== Protein abundance in wild-type human MNT-1 melanoma cells [1-355 of 3557] ==

MNT-1 is a heavily pigmented human melanoma cell line derived from a lymph node metastasis and widely used to study melanosomes and melanin synthesis. Whole-cell NP40 lysates of the unmodified line were separated by SDS-PAGE, digested in gel and quantified by label-free mass spectrometry.

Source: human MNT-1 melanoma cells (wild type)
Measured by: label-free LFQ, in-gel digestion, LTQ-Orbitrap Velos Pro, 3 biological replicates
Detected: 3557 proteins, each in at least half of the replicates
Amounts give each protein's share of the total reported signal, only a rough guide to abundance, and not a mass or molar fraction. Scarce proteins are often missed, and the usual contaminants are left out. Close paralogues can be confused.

1. HSP90AB1  1.4%
2. EEF1A1/EEF1A1P5  1.4%
3. HSP90AA1  1.3%
4. CANX  1.2%
5. VIM  1.2%
6. ALDOA  1.1%
7. TUBB  1%
8. ENO1  0.99%
9. HSPD1  0.92%
10. TUBA1B/TUBA4A  0.91%
11. NCL  0.85%
12. PGK1  0.85%
13. HSPA8  0.78%
14. CAPG  0.73%
15. EEF2  0.72%
16. GAPDH  0.69%
17. IDH1  0.63%
18. ATP5F1A  0.6%
19. GSTP1  0.56%
20. EEF1G  0.51%
21. RPSA  0.51%
22. ATP5F1B  0.51%
23. HSP90B1  0.48%
24. PKM  0.44%
25. NPM1  0.43%
26. TUBB4B  0.39%
27. HSPA5  0.39%
28. VCP  0.37%
29. GPI  0.36%
30. SND1  0.36%
31. TKT  0.36%
32. CALR  0.36%
33. RPL4  0.36%
34. TYRP1  0.35%
35. EIF4A1  0.35%
36. KPNB1  0.34%
37. HSPA9  0.34%
38. CLTC  0.34%
39. PDIA3  0.34%
40. PA2G4  0.33%
41. PDIA6  0.33%
42. SLC3A2  0.32%
43. ALDOC  0.31%
44. HSPH1  0.3%
45. NAP1L1  0.3%
46. SET  0.29%
47. GDI2  0.29%
48. AHCY  0.29%
49. CTNNB1  0.28%
50. LDHB  0.28%
51. PHGDH  0.28%
52. GOT2  0.25%
53. FASN  0.25%
54. TPI1  0.25%
55. DARS1  0.25%
56. NQO1  0.25%
57. MYH9  0.25%
58. SSB  0.24%
59. CFL1  0.24%
60. YBX1  0.24%
61. HSPA4  0.24%
62. CS  0.24%
63. PRDX1  0.23%
64. ST13/ST13P4/ST13P5  0.22%
65. VAT1  0.22%
66. PRKCSH  0.22%
67. PRDX4  0.22%
68. RPS27A/UBC/UBB  0.22%
69. HNRNPU  0.21%
70. LAMP2  0.21%
71. CAP1  0.21%
72. P4HB  0.21%
73. PPIA  0.2%
74. PSMC4  0.2%
75. XRCC6  0.2%
76. ANXA5  0.2%
77. HNRNPM  0.2%
78. TUFM  0.2%
79. VCL  0.2%
80. CCT2  0.19%
81. FH  0.18%
82. SHMT2  0.18%
83. OAT  0.18%
84. IQGAP1  0.17%
85. PPP2R1A  0.17%
86. HSP90AB4P  0.17%
87. LRPPRC  0.17%
88. MAT2A  0.16%
89. UBA1  0.16%
90. FDPS  0.16%
91. HNRNPF  0.16%
92. FKBP4  0.16%
93. CSE1L  0.16%
94. SYNE1  0.15%
95. RPL3  0.15%
96. DNAJA1  0.15%
97. PFN1  0.15%
98. DHX9  0.15%
99. HNRNPAB  0.15%
100. HADHB  0.15%
101. YWHAE  0.15%
102. KHSRP  0.14%
103. TFRC  0.14%
104. LAMP1  0.14%
105. HSPA1A/HSPA1B  0.14%
106. CCT4  0.14%
107. EIF4G1  0.14%
108. MCM6  0.14%
109. TRIM28  0.13%
110. RNH1  0.13%
111. TLN1  0.13%
112. ATP1A1  0.13%
113. TXNRD1  0.13%
114. CCT3  0.13%
115. MIF  0.13%
116. DBN1  0.13%
117. PCBP2  0.13%
118. PMEL  0.13%
119. SERPINH1  0.13%
120. NAMPT  0.13%
121. LONP1  0.13%
122. PEBP1  0.13%
123. HADHA  0.13%
124. YWHAZ  0.13%
125. IMPDH2  0.13%
126. MDH2  0.13%
127. PSAT1  0.13%
128. CDC37  0.13%
129. PCBP1  0.12%
130. PSMD2  0.12%
131. SLC25A3  0.12%
132. PRKDC  0.12%
133. RTN4  0.12%
134. FEN1  0.12%
135. SLC7A5  0.12%
136. ENO2  0.12%
137. STIP1  0.12%
138. NPEPPS  0.12%
139. AARS1  0.12%
140. G3BP1  0.12%
141. XRCC5  0.12%
142. MDH1  0.11%
143. COPA  0.11%
144. ASAH1  0.11%
145. DYNC1H1  0.11%
146. PTBP1  0.11%
147. CALU  0.11%
148. ACTR3  0.11%
149. LDHA  0.11%
150. UQCRC1  0.11%
151. MCM4  0.11%
152. MYH10  0.11%
153. UQCRC2  0.11%
154. ZMYM4  0.11%
155. NANS  0.11%
156. MCM5  0.11%
157. RPLP1  0.11%
158. DDOST  0.11%
159. SH3PXD2B  0.11%
160. TXN  0.11%
161. RPN1  0.11%
162. AHSA1  0.11%
163. VARS1  0.11%
164. MCM3  0.11%
165. MTHFD1  0.1%
166. PPIB  0.1%
167. SLC25A5  0.1%
168. PRDX6  0.1%
169. GSR  0.1%
170. RPS7  0.1%
171. GTF2I  0.1%
172. GLRX3  0.099%
173. WDR1  0.098%
174. CNDP2  0.097%
175. ILF2  0.097%
176. AGK  0.096%
177. CCT7  0.096%
178. HNRNPD  0.096%
179. YWHAQ  0.095%
180. HSPB1  0.095%
181. PABPC1  0.095%
182. TUBB4A  0.094%
183. SERBP1  0.094%
184. IPO7  0.094%
185. MYH14  0.094%
186. PABPC4  0.093%
187. EIF3A  0.093%
188. OLA1  0.092%
189. SF3A1  0.092%
190. HSPE1  0.092%
191. ARHGDIA  0.092%
192. RPN2  0.091%
193. ACTR2  0.091%
194. HMGB1/HMGB1P1  0.091%
195. CTNNA1  0.09%
196. PRPF8  0.09%
197. ANXA11  0.089%
198. VPS35  0.089%
199. TUBB2A  0.088%
200. ACLY  0.088%
201. AP3D1  0.087%
202. KPNA2  0.087%
203. PSMC2  0.087%
204. TFG  0.087%
205. CTSA  0.086%
206. SF3B3  0.086%
207. PHB2  0.086%
208. PSMD11  0.086%
209. RPL7  0.085%
210. VDAC3  0.085%
211. PSMD13  0.085%
212. CAND1  0.085%
213. M6PR  0.085%
214. TXNDC5  0.084%
215. PGM1  0.084%
216. ANXA2/ANXA2P2  0.084%
217. MCM2  0.084%
218. IARS1  0.084%
219. RPL31  0.084%
220. NASP  0.083%
221. XPO1  0.083%
222. YWHAB  0.083%
223. EIF3L  0.082%
224. CCT6A  0.082%
225. ACTN4  0.082%
226. SFPQ  0.082%
227. HMGCS1  0.081%
228. ACSL3  0.081%
229. CCT8  0.081%
230. GSTO1  0.08%
231. IPO5  0.08%
232. TALDO1  0.08%
233. GOT1  0.08%
234. STXBP1  0.08%
235. RPL35  0.079%
236. ACO2  0.079%
237. RPL11  0.078%
238. RPL7A  0.078%
239. MSN  0.078%
240. CPNE1  0.078%
241. RPL22  0.078%
242. FARSB  0.076%
243. RAN  0.076%
244. PARP1  0.076%
245. RAB7A  0.076%
246. RENBP  0.075%
247. RPL13  0.075%
248. NARS1  0.075%
249. MAP4  0.074%
250. LRRC59  0.074%
251. SF3B2  0.074%
252. RPL9  0.074%
253. EEF1B2  0.074%
254. RPL18  0.074%
255. DLD  0.074%
256. EIF5  0.074%
257. H1-2/H1-4/H1-3  0.074%
258. RPL27A  0.073%
259. PGAM1  0.073%
260. EIF3C/EIF3CL  0.073%
261. PSMD3  0.073%
262. MARCKS  0.073%
263. CTTN  0.072%
264. CDK2  0.072%
265. RPLP0/RPLP0P6  0.072%
266. VDAC1  0.072%
267. RPS16  0.072%
268. ACTG1  0.072%
269. EEA1  0.072%
270. RPL23A  0.071%
271. RPS14  0.071%
272. RBBP4  0.071%
273. PSMD12  0.071%
274. USP5  0.071%
275. ETF1  0.07%
276. DCTN2  0.07%
277. RBBP7  0.07%
278. SLC25A13  0.07%
279. GET3  0.07%
280. YWHAG  0.069%
281. RPS8  0.068%
282. PSMD1  0.068%
283. SAE1  0.068%
284. AIFM1  0.067%
285. FUBP1  0.067%
286. SRSF6  0.067%
287. PSMD6  0.066%
288. SF3B1  0.066%
289. CNP  0.066%
290. RPL21  0.066%
291. RBM28  0.065%
292. VDAC2  0.065%
293. CLIC1  0.065%
294. GLUD1/GLUD2  0.065%
295. ACAT2  0.065%
296. NSUN2  0.065%
297. BCCIP  0.065%
298. SEC61A1  0.065%
299. MARS1  0.064%
300. ACTN1  0.064%
301. RPL19  0.064%
302. ZFYVE16  0.064%
303. PSMD4  0.064%
304. TCP1  0.064%
305. BZW1  0.064%
306. ALDH1B1  0.063%
307. KARS1  0.063%
308. PGD  0.063%
309. RPL13A/RPL13AP3  0.063%
310. TNPO1  0.063%
311. RPL30  0.063%
312. RPS18  0.063%
313. MAPK1  0.063%
314. ANXA7  0.063%
315. RPL8  0.062%
316. ERP44  0.062%
317. HARS1  0.062%
318. RRBP1  0.062%
319. FAF2  0.062%
320. PSMC3  0.062%
321. IDH2  0.062%
322. NPC1  0.061%
323. MYL6  0.061%
324. LAP3  0.061%
325. EIF4B  0.061%
326. CTSD  0.061%
327. RPS2  0.061%
328. PSMC6  0.061%
329. PSMC1  0.06%
330. PFKP  0.06%
331. DLST  0.06%
332. WBP11  0.06%
333. ADRM1  0.06%
334. TIMM44  0.06%
335. NUP98  0.06%
336. EIF3F  0.06%
337. PHB1  0.06%
338. GCN1  0.059%
339. ATP6V1A  0.059%
340. CAPRIN1  0.059%
341. UGGT1  0.059%
342. PLS3  0.059%
343. PSMC5  0.059%
344. EIF2S2  0.059%
345. RPL12  0.059%
346. SRRM2  0.058%
347. KIF5B  0.058%
348. TRIM25  0.058%
349. GMPS  0.058%
350. RPS20  0.058%
351. CTSB  0.058%
352. TPR  0.058%
353. LGALS3  0.058%
354. MCM7  0.058%
355. ARF4  0.058%

Chaperones, translation elongation factors, cytoskeletal proteins and glycolytic enzymes lead the ranking, as expected for a cultured cell line. The melanosomal enzyme TYRP1 ranks among the most abundant proteins, consistent with the pigmented melanocytic character of these cells.